# Cer 16:0;O2/16:0;O

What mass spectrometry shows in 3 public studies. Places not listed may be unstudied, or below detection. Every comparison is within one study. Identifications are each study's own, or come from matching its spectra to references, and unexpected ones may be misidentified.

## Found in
stool (Homo sapiens); 1 study
feces (Mus musculus); 1 study
ear skin (Mus musculus); 1 study

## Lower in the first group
Spade vs wild type at 4 weeks, in ear skin of mice at 4 weeks of age: 1.9-fold (n=3)
Spade vs wild type at 8 weeks, in ear skin of mice at 8 weeks of age: 3.2-fold (n=4)
Spade vs wild type at 10 weeks, in ear skin of mice at 10 weeks of age: 6.6-fold (n=3)